== dnaK Chaperone protein DnaK, Vibrio cholerae ==

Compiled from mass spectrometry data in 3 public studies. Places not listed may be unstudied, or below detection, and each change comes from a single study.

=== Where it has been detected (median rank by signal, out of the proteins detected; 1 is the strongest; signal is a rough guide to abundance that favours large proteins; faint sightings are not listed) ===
  cultured cells; rank 14 of 2200 (1 study)

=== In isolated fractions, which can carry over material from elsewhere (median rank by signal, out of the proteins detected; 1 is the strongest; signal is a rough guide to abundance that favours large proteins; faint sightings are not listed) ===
  virions (Vibrio phage ICP1 with Vibrio cholerae); rank 21 of 73 (1 study)
  cultured cells, membranes; rank 270 of 1700 (1 study)

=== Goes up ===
  luxO and hapR double knockout vs luxO knockout, in Vibrio cholerae cells: 1.3× (n=4)

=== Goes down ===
  luxO knockout vs wild type, in Vibrio cholerae cells: 1.3× (n=4)